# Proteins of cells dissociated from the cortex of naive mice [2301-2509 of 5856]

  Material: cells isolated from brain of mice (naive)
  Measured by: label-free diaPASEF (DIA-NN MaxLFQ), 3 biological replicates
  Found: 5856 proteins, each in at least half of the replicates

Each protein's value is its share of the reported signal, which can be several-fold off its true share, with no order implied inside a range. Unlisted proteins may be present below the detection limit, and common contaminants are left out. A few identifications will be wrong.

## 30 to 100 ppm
{"symbol": "Abca13", "accession": "Q5SSE9", "description": "ATP-binding cassette sub-family A member 13"}
{"symbol": "Abcb8", "accession": "Q9CXJ4", "description": "Mitochondrial potassium channel ATP-binding subunit"}
{"symbol": "Abhd10", "accession": "Q6PE15", "description": "Palmitoyl-protein thioesterase ABHD10, mitochondrial"}
{"symbol": "Ablim1", "accession": "Q8K4G5", "description": "Actin-binding LIM protein 1"}
{"symbol": "Acan", "accession": "Q61282", "description": "Aggrecan core protein"}
{"symbol": "Acot11", "accession": "Q8VHQ9", "description": "Acyl-coenzyme A thioesterase 11"}
{"symbol": "Acsl5", "accession": "Q8JZR0", "description": "Long-chain-fatty-acid--CoA ligase 5"}
{"symbol": "Afdn", "accession": "Q9QZQ1", "description": "Afadin"}
{"symbol": "Agfg2", "accession": "Q80WC7", "description": "Arf-GAP domain and FG repeat-containing protein 2"}
{"symbol": "Agpat4", "accession": "Q8K4X7", "description": "1-acyl-sn-glycerol-3-phosphate acyltransferase delta"}
{"symbol": "Alg2", "accession": "Q9DBE8", "description": "Alpha-1,3/1,6-mannosyltransferase ALG2"}
{"symbol": "Amigo1", "accession": "Q80ZD8", "description": "Amphoterin-induced protein 1"}
{"symbol": "Ankfy1", "accession": "Q810B6", "description": "Rabankyrin-5"}
{"symbol": "Ano3", "accession": "A2AHL1", "description": "Anoctamin-3"}
{"symbol": "Ap3s1", "accession": "Q9DCR2", "description": "AP-3 complex subunit sigma-1"}
{"symbol": "Arap2", "accession": "Q8BZ05", "description": "Arf-GAP with Rho-GAP domain, ANK repeat and PH domain-containing protein 2"}
{"symbol": "Arfgef1", "accession": "G3X9K3", "description": "Brefeldin A-inhibited guanine nucleotide-exchange protein 1"}
{"symbol": "Arfgef2", "accession": "A2A5R2", "description": "Brefeldin A-inhibited guanine nucleotide-exchange protein 2"}
{"symbol": "Arhgef6", "accession": "Q8K4I3", "description": "Rho guanine nucleotide exchange factor 6"}
{"symbol": "Armc10", "accession": "Q9D0L7", "description": "Armadillo repeat-containing protein 10"}
{"symbol": "Arpp21", "accession": "Q9DCB4", "description": "cAMP-regulated phosphoprotein 21"}
{"symbol": "Asl", "accession": "Q91YI0", "description": "Argininosuccinate lyase"}
{"symbol": "Atg3", "accession": "Q9CPX6", "description": "Ubiquitin-like-conjugating enzyme ATG3"}
{"symbol": "Atxn10", "accession": "P28658", "description": "Ataxin-10"}
{"symbol": "Atxn2l", "accession": "Q7TQH0", "description": "Ataxin-2-like protein"}
{"symbol": "Bclaf1", "accession": "Q8K019", "description": "Bcl-2-associated transcription factor 1"}
{"symbol": "Braf", "accession": "P28028", "description": "Serine/threonine-protein kinase B-raf"}
{"symbol": "Cacna1a", "accession": "P97445", "description": "Voltage-dependent P/Q-type calcium channel subunit alpha-1A"}
{"symbol": "Cacna1b", "accession": "O55017", "description": "Voltage-dependent N-type calcium channel subunit alpha-1B"}
{"symbol": "Cacng8", "accession": "Q8VHW2", "description": "Voltage-dependent calcium channel gamma-8 subunit"}
{"symbol": "Capn5", "accession": "O08688", "description": "Calpain-5"}
{"symbol": "Cdc42bpa", "accession": "Q3UU96", "description": "Serine/threonine-protein kinase MRCK alpha"}
{"symbol": "Cdh6", "accession": "P97326", "description": "Cadherin-6"}
{"symbol": "Cds2", "accession": "Q99L43", "description": "Phosphatidate cytidylyltransferase 2"}
{"symbol": "Cfb", "accession": "P04186", "description": "Complement factor B"}
{"symbol": "Chchd4", "accession": "Q8VEA4", "description": "Mitochondrial intermembrane space import and assembly protein 40"}
{"symbol": "Chmp1a", "accession": "Q921W0", "description": "Charged multivesicular body protein 1a"}
{"symbol": "Chmp7", "accession": "Q8R1T1", "description": "Charged multivesicular body protein 7"}
{"symbol": "Cisd2", "accession": "Q9CQB5", "description": "CDGSH iron-sulfur domain-containing protein 2"}
{"symbol": "Clic4", "accession": "Q9QYB1", "description": "Chloride intracellular channel protein 4"}
{"symbol": "Clpp", "accession": "O88696", "description": "ATP-dependent Clp protease proteolytic subunit, mitochondrial"}
{"symbol": "Cnpy2", "accession": "Q9QXT0", "description": "Protein canopy homolog 2"}
{"symbol": "Commd2", "accession": "Q8BXC6", "description": "COMM domain-containing protein 2"}
{"symbol": "Commd3", "accession": "Q63829", "description": "COMM domain-containing protein 3"}
{"symbol": "Comt", "accession": "O88587", "description": "Catechol O-methyltransferase"}
{"symbol": "Comtd1", "accession": "Q8BIG7", "description": "Catechol O-methyltransferase domain-containing protein 1"}
{"symbol": "Coro7", "accession": "Q9D2V7", "description": "Coronin-7"}
{"symbol": "Cpne5", "accession": "Q8JZW4", "description": "Copine-5"}
{"symbol": "Cpne9", "accession": "Q1RLL3", "description": "Copine-9"}
{"symbol": "Cpt1c", "accession": "Q8BGD5", "description": "Palmitoyl thioesterase CPT1C"}
{"symbol": "Cpt2", "accession": "P52825", "description": "Carnitine O-palmitoyltransferase 2, mitochondrial"}
{"symbol": "Ctss", "accession": "O70370", "description": "Cathepsin S"}
{"symbol": "Cul1", "accession": "Q9WTX6", "description": "Cullin-1"}
{"symbol": "Cyth2", "accession": "P63034", "description": "Cytohesin-2"}
{"symbol": "Dag1", "accession": "Q62165", "description": "Dystroglycan 1"}
{"symbol": "Dcaf6", "accession": "Q9DC22", "description": "DDB1- and CUL4-associated factor 6"}
{"symbol": "Dcp1a", "accession": "Q91YD3", "description": "mRNA-decapping enzyme 1A"}
{"symbol": "Ddah2", "accession": "Q99LD8", "description": "Putative hydrolase DDAH2"}
{"symbol": "Ddx3x", "accession": "Q62167", "description": "ATP-dependent RNA helicase DDX3X"}
{"symbol": "Dhx15", "accession": "O35286", "description": "ATP-dependent RNA helicase DHX15"}
{"symbol": "Dmac2l", "accession": "Q9CRA7", "description": "ATP synthase subunit s, mitochondrial"}
{"symbol": "Dnmt1", "accession": "P13864", "description": "DNA (cytosine-5)-methyltransferase 1"}
{"symbol": "Doc2a", "accession": "Q7TNF0", "description": "Double C2-like domain-containing protein alpha"}
{"symbol": "Dock3", "accession": "Q8CIQ7", "description": "Dedicator of cytokinesis protein 3"}
{"symbol": "Dync2h1", "accession": "Q45VK7", "description": "Cytoplasmic dynein 2 heavy chain 1"}
{"symbol": "Efl1", "accession": "Q8C0D5", "description": "Elongation factor-like GTPase 1"}
{"symbol": "Elfn2", "accession": "Q68FM6", "description": "Protein phosphatase 1 regulatory subunit 29"}
{"symbol": "Elmo1", "accession": "Q8BPU7", "description": "Engulfment and cell motility protein 1"}
{"symbol": "Eml1", "accession": "Q05BC3", "description": "Echinoderm microtubule-associated protein-like 1"}
{"symbol": "Enah", "accession": "Q03173", "description": "Protein enabled homolog"}
{"symbol": "Eny2", "accession": "Q9JIX0", "description": "Transcription and mRNA export factor ENY2"}
{"symbol": "Epb42", "accession": "P49222", "description": "Protein 4.2"}
{"symbol": "Eri3", "accession": "Q8C460", "description": "ERI1 exoribonuclease 3"}
{"symbol": "Etf1", "accession": "Q8BWY3", "description": "Eukaryotic peptide chain release factor subunit 1"}
{"symbol": "Evl", "accession": "P70429", "description": "Ena/VASP-like protein"}
{"symbol": "Exoc7", "accession": "O35250", "description": "Exocyst complex component 7"}
{"symbol": "F13b", "accession": "Q07968", "description": "Coagulation factor XIII B chain"}
{"symbol": "Faf2", "accession": "Q3TDN2", "description": "FAS-associated factor 2"}
{"symbol": "Fbxo41", "accession": "Q6NS60", "description": "F-box only protein 41"}
{"symbol": "Fgb", "accession": "Q8K0E8", "description": "Fibrinogen beta chain"}
{"symbol": "Fus", "accession": "P56959", "description": "RNA-binding protein FUS"}
{"symbol": "Gas7", "accession": "Q60780", "description": "Growth arrest-specific protein 7"}
{"symbol": "Gca", "accession": "Q8VC88", "description": "Grancalcin"}
{"symbol": "Gclc", "accession": "P97494", "description": "Glutamate--cysteine ligase catalytic subunit"}
{"symbol": "Gdf10", "accession": "P97737", "description": "Growth/differentiation factor 10"}
{"symbol": "Gm56451", "accession": "A0A338P6I9", "description": "Predicted gene, 56451"}
{"symbol": "Gmppb", "accession": "Q8BTZ7", "description": "Mannose-1-phosphate guanylyltransferase catalytic subunit beta"}
{"symbol": "Golgb1", "accession": "E9PVZ8", "description": "Golgi autoantigen, golgin subfamily b, macrogolgin 1"}
{"symbol": "Gpt", "accession": "Q8QZR5", "description": "Alanine aminotransferase 1"}
{"symbol": "Gripap1", "accession": "Q8VD04", "description": "GRIP1-associated protein 1"}
{"symbol": "Gucy1a2", "accession": "F8VQK3", "description": "Guanylate cyclase"}
{"symbol": "Hexa", "accession": "P29416", "description": "Beta-hexosaminidase subunit alpha"}
{"symbol": "Hsd17b11", "accession": "Q9EQ06", "description": "Estradiol 17-beta-dehydrogenase 11"}
{"symbol": "Iars1", "accession": "Q8BU30", "description": "Isoleucine--tRNA ligase, cytoplasmic"}
{"symbol": "Impdh2", "accession": "P24547", "description": "Inosine-5'-monophosphate dehydrogenase 2"}
{"symbol": "Ints6l", "accession": "Q8BND4", "description": "Integrator complex subunit 6-like"}
{"symbol": "Irgq", "accession": "Q8VIM9", "description": "Immunity-related GTPase family Q protein"}
{"symbol": "Itga6", "accession": "Q61739", "description": "Integrin alpha-6"}
{"symbol": "Itgb8", "accession": "Q0VBD0", "description": "Integrin beta-8"}
{"symbol": "Itsn2", "accession": "Q9Z0R6", "description": "Intersectin-2"}
{"symbol": "Kars1", "accession": "Q99MN1", "description": "Lysine--tRNA ligase"}
{"symbol": "Kcnd2", "accession": "Q9Z0V2", "description": "A-type voltage-gated potassium channel KCND2"}
{"symbol": "Kcnj3", "accession": "P63250", "description": "G protein-activated inward rectifier potassium channel 1"}
{"symbol": "Lnpep", "accession": "Q8C129", "description": "Leucyl-cystinyl aminopeptidase"}
{"symbol": "Loxhd1", "accession": "C8YR32", "description": "Lipoxygenase homology domain-containing protein 1"}
{"symbol": "Lrfn1", "accession": "Q2WF71", "description": "Leucine-rich repeat and fibronectin type III domain-containing protein 1"}
{"symbol": "Lrrc73", "accession": "B2RWC4", "description": "Gm88 protein"}
{"symbol": "Lrrfip2", "accession": "Q91WK0", "description": "Leucine-rich repeat flightless-interacting protein 2"}
{"symbol": "Lrrtm4", "accession": "Q80XG9", "description": "Leucine-rich repeat transmembrane neuronal protein 4"}
{"symbol": "Magi1", "accession": "Q6RHR9", "description": "Membrane-associated guanylate kinase, WW and PDZ domain-containing protein 1"}
{"symbol": "Magoh/Magohb", "accession": "P61327", "description": "Protein mago nashi homolog"}
{"symbol": "Me2", "accession": "Q99KE1", "description": "NAD-dependent malic enzyme, mitochondrial"}
{"symbol": "Micu1", "accession": "Q8VCX5", "description": "Calcium uptake protein 1, mitochondrial"}
{"symbol": "Mrps16", "accession": "Q9CPX7", "description": "Small ribosomal subunit protein bS16m"}
{"symbol": "Mtmr2", "accession": "Q9Z2D1", "description": "Phosphatidylinositol-3,5-bisphosphate 3-phosphatase MTMR2"}
{"symbol": "Myo1b", "accession": "P46735", "description": "Unconventional myosin-Ib"}
{"symbol": "Nans", "accession": "Q99J77", "description": "N-acetylneuraminate-9-phosphate synthase"}
{"symbol": "Nat14", "accession": "Q8BVG8", "description": "Probable N-acetyltransferase 14"}
{"symbol": "Ncl", "accession": "P09405", "description": "Nucleolin"}
{"symbol": "Nenf", "accession": "Q9CQ45", "description": "Neudesin"}
{"symbol": "Nf1", "accession": "Q04690", "description": "Neurofibromin"}
{"symbol": "Nln", "accession": "Q91YP2", "description": "Neurolysin, mitochondrial"}
{"symbol": "Nmral1", "accession": "Q8K2T1", "description": "NmrA-like family domain-containing protein 1"}
{"symbol": "Noct", "accession": "O35710", "description": "Nocturnin"}
{"symbol": "Nop2", "accession": "Q922K7", "description": "28S rRNA (cytosine-C(5))-methyltransferase"}
{"symbol": "Nrgn", "accession": "P60761", "description": "Neurogranin"}
{"symbol": "Nt5c2", "accession": "Q3V1L4", "description": "Cytosolic purine 5'-nucleotidase"}
{"symbol": "Nup155", "accession": "Q99P88", "description": "Nuclear pore complex protein Nup155"}
{"symbol": "Pakap", "accession": "O54931", "description": "PALM2-AKAP2 fusion protein"}
{"symbol": "Pcbp2", "accession": "Q61990", "description": "Poly(rC)-binding protein 2"}
{"symbol": "Pdcd5", "accession": "P56812", "description": "Programmed cell death protein 5"}
{"symbol": "Pdzd8", "accession": "B9EJ80", "description": "PDZ domain-containing protein 8"}
{"symbol": "Pick1", "accession": "Q62083", "description": "PRKCA-binding protein"}
{"symbol": "Pik3r4", "accession": "Q8VD65", "description": "Phosphoinositide 3-kinase regulatory subunit 4"}
{"symbol": "Pitpnb", "accession": "P53811", "description": "Phosphatidylinositol transfer protein beta isoform"}
{"symbol": "Pitpnm1", "accession": "O35954", "description": "Membrane-associated phosphatidylinositol transfer protein 1"}
{"symbol": "Pkn3", "accession": "Q8K045", "description": "Serine/threonine-protein kinase N3"}
{"symbol": "Plxnb3", "accession": "Q9QY40", "description": "Plexin-B3"}
{"symbol": "Plxnd1", "accession": "Q3UH93", "description": "Plexin-D1"}
{"symbol": "Pmm1", "accession": "O35621", "description": "Phosphomannomutase 1"}
{"symbol": "Pnpla8", "accession": "Q8K1N1", "description": "Calcium-independent phospholipase A2-gamma"}
{"symbol": "Postn", "accession": "Q62009", "description": "Periostin"}
{"symbol": "Ppm1f", "accession": "Q8CGA0", "description": "Protein phosphatase 1F"}
{"symbol": "Ppp6c", "accession": "Q9CQR6", "description": "Serine/threonine-protein phosphatase 6 catalytic subunit"}
{"symbol": "Ppp6r2", "accession": "Q8R3Q2", "description": "Serine/threonine-protein phosphatase 6 regulatory subunit 2"}
{"symbol": "Prpf8", "accession": "Q99PV0", "description": "Pre-mRNA-processing-splicing factor 8"}
{"symbol": "Psmd5", "accession": "Q8BJY1", "description": "26S proteasome non-ATPase regulatory subunit 5"}
{"symbol": "Psmf1", "accession": "Q8BHL8", "description": "Proteasome inhibitor PI31 subunit"}
{"symbol": "Ptgr2", "accession": "Q8VDQ1", "description": "Prostaglandin reductase 2"}
{"symbol": "Ptpn9", "accession": "O35239", "description": "Tyrosine-protein phosphatase non-receptor type 9"}
{"symbol": "Pts", "accession": "Q9R1Z7", "description": "6-pyruvoyl tetrahydrobiopterin synthase"}
{"symbol": "Qki", "accession": "Q9QYS9", "description": "KH domain-containing RNA-binding protein QKI"}
{"symbol": "Rab12", "accession": "P35283", "description": "Ras-related protein Rab-12"}
{"symbol": "Rab6b", "accession": "P61294", "description": "Ras-related protein Rab-6B"}
{"symbol": "Rabl2", "accession": "E9Q9D5", "description": "Rab-like protein 2A"}
{"symbol": "Rapgef4", "accession": "Q9EQZ6", "description": "Rap guanine nucleotide exchange factor 4"}
{"symbol": "Rbm39", "accession": "Q8VH51", "description": "RNA-binding protein 39"}
{"symbol": "Rbm8a", "accession": "Q9CWZ3", "description": "RNA-binding protein 8A"}
{"symbol": "Rcan1", "accession": "Q9JHG6", "description": "Calcipressin-1"}
{"symbol": "Rhot2", "accession": "Q8JZN7", "description": "Mitochondrial Rho GTPase 2"}
{"symbol": "Rpl28", "accession": "P41105", "description": "Large ribosomal subunit protein eL28"}
{"symbol": "Rragd/Rragc", "accession": "Q7TT45", "description": "Ras-related GTP-binding protein D"}
{"symbol": "Rundc3a", "accession": "O08576", "description": "RUN domain-containing protein 3A"}
{"symbol": "Scamp4", "accession": "Q9JKV5", "description": "Secretory carrier-associated membrane protein 4"}
{"symbol": "Scn9a", "accession": "Q62205", "description": "Sodium channel protein type 9 subunit alpha"}
{"symbol": "Sec24c", "accession": "G3X972", "description": "Sec24-related gene family, member C (S. cerevisiae)"}
{"symbol": "Sec61b", "accession": "Q9CQS8", "description": "Protein transport protein Sec61 subunit beta"}
{"symbol": "Serpind1", "accession": "P49182", "description": "Heparin cofactor 2"}
{"symbol": "Serping1", "accession": "P97290", "description": "Plasma protease C1 inhibitor"}
{"symbol": "Sf3b3", "accession": "Q921M3", "description": "Splicing factor 3B subunit 3"}
{"symbol": "Slc12a2", "accession": "P55012", "description": "Solute carrier family 12 member 2"}
{"symbol": "Slc12a7", "accession": "Q9WVL3", "description": "Solute carrier family 12 member 7"}
{"symbol": "Slc16a1", "accession": "P53986", "description": "Monocarboxylate transporter 1"}
{"symbol": "Slc25a10", "accession": "Q9QZD8", "description": "Mitochondrial dicarboxylate carrier"}
{"symbol": "Slc7a14", "accession": "Q8BXR1", "description": "Solute carrier family 7 member 14"}
{"symbol": "Slitrk1", "accession": "Q810C1", "description": "SLIT and NTRK-like protein 1"}
{"symbol": "Snap47", "accession": "Q8R570", "description": "Synaptosomal-associated protein 47"}
{"symbol": "Snta1", "accession": "Q61234", "description": "Alpha-1-syntrophin"}
{"symbol": "Snx6", "accession": "Q6P8X1", "description": "Sorting nexin-6"}
{"symbol": "Spag9", "accession": "Q58A65", "description": "C-Jun-amino-terminal kinase-interacting protein 4"}
{"symbol": "Srsf3", "accession": "P84104", "description": "Serine/arginine-rich splicing factor 3"}
{"symbol": "Stam", "accession": "P70297", "description": "Signal transducing adapter molecule 1"}
{"symbol": "Stk11", "accession": "Q9WTK7", "description": "Serine/threonine-protein kinase STK11"}
{"symbol": "Stub1", "accession": "Q9WUD1", "description": "E3 ubiquitin-protein ligase CHIP"}
{"symbol": "Stx11", "accession": "Q9D3G5", "description": "Syntaxin-11"}
{"symbol": "Suclg2", "accession": "Q9Z2I8", "description": "Succinate--CoA ligase [GDP-forming] subunit beta, mitochondrial"}
{"symbol": "Tbk1", "accession": "Q9WUN2", "description": "Serine/threonine-protein kinase TBK1"}
{"symbol": "Tgfb3", "accession": "P17125", "description": "Transforming growth factor beta-3 proprotein"}
{"symbol": "Thnsl1", "accession": "Q8BH55", "description": "Threonine synthase-like 1"}
{"symbol": "Thrap3", "accession": "Q569Z6", "description": "Thyroid hormone receptor-associated protein 3"}
{"symbol": "Thsd1", "accession": "Q9JM61", "description": "Thrombospondin type-1 domain-containing protein 1"}
{"symbol": "Tmem43", "accession": "Q9DBS1", "description": "Transmembrane protein 43"}
{"symbol": "Tomm40", "accession": "Q9QYA2", "description": "Mitochondrial import receptor subunit TOM40 homolog"}
{"symbol": "Trappc12", "accession": "Q8K2L8", "description": "Trafficking protein particle complex subunit 12"}
{"symbol": "Trappc4", "accession": "Q9ES56", "description": "Trafficking protein particle complex subunit 4"}
{"symbol": "Ttll12", "accession": "Q3UDE2", "description": "Tubulin--tyrosine ligase-like protein 12"}
{"symbol": "Tubal3", "accession": "Q3UX10", "description": "Tubulin alpha chain-like 3"}
{"symbol": "Uimc1", "accession": "Q5U5Q9", "description": "BRCA1-A complex subunit RAP80"}
{"symbol": "Unc79", "accession": "Q0KK59", "description": "Protein unc-79 homolog"}
{"symbol": "Uqcc2", "accession": "Q9CQY6", "description": "Ubiquinol-cytochrome c reductase complex assembly factor 2"}
{"symbol": "Utp20", "accession": "Q5XG71", "description": "Small subunit processome component 20 homolog"}
{"symbol": "Vars1", "accession": "Q9Z1Q9", "description": "Valine--tRNA ligase"}
{"symbol": "Vps13b", "accession": "Q80TY5", "description": "Intermembrane lipid transfer protein VPS13B"}
{"symbol": "Vps53", "accession": "Q8CCB4", "description": "Vacuolar protein sorting-associated protein 53 homolog"}
{"symbol": "Wdr47", "accession": "Q8CGF6", "description": "WD repeat-containing protein 47"}
{"symbol": "Xpo5", "accession": "Q924C1", "description": "Exportin-5"}
{"symbol": "Xpr1", "accession": "Q9Z0U0", "description": "Solute carrier family 53 member 1"}
{"symbol": "Yme1l1", "accession": "O88967", "description": "ATP-dependent zinc metalloprotease YME1L1"}
{"symbol": "Zmpste24", "accession": "Q80W54", "description": "CAAX prenyl protease 1 homolog"}